**CLTB Clathrin light chain, Sus scrofa [A0A287BG47]**

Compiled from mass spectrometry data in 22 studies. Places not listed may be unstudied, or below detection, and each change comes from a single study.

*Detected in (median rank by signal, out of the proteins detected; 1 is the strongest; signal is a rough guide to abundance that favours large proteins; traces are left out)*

skeletal muscle | rank 190 of 780 (1 study)
cerebral cortex | rank 490 of 4600 (1 study)
caudate nucleus | rank 520 of 5100 (1 study)
distal colon | rank 440 of 3200 (1 study)
endometrium | rank 560 of 5100 (1 study)
glomerulus | rank 340 of 1400 (1 study)
longissimus dorsi muscle | rank 720 of 5100 (1 study)
fermented sausage (Sus scrofa with Lactococcus lactis) | rank 460 of 1900 (1 study)
cecum | rank 680 of 3500 (1 study)
duodenum | rank 690 of 3500 (1 study)
stomach pylorus | rank 660 of 3000 (1 study)
heart left ventricle | rank 610 of 2400 (2 studies, 530 to 700)
lung | rank 860 of 4600 (1 study)
proximal colon | rank 820 of 3500 (1 study)
pancreas | rank 1200 of 6500 (2 studies, 1100 to 1300)
pancreatic ductal organoids | rank 1400 of 8300 (1 study)
skeletal muscle | rank 850 of 3000 (1 study)
left ventricle | rank 1100 of 5000 (1 study)
liver | rank 1200 of 5600 (1 study)
ileum | rank 1000 of 3300 (1 study)
airway leukocytes | rank 910 of 2400 (1 study)
right ventricle | rank 1300 of 5000 (1 study)
right atrium | rank 1400 of 5200 (1 study)
lung lower lobe | rank 1200 of 3200 (1 study)
jejunum | rank 1300 of 3500 (1 study)
lung | rank 1400 of 4200 (2 studies, 880 to 2000)
left atrium | rank 1600 of 5200 (1 study)
lung upper lobe | rank 1200 of 2900 (1 study)
anterior pituitary cells | rank 1900 of 6400 (1 study)
IPEC-J2 cells (Sus scrofa with Salmonella enterica) | rank 1100 of 2100 (1 study)
IPEC-J2 cells | rank 1300 of 2000 (1 study)
stomach fundus | rank 1600 of 2400 (1 study)

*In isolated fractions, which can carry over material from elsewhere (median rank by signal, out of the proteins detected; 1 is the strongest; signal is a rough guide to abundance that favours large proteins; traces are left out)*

liver, microsomes | rank 330 of 1800 (1 study)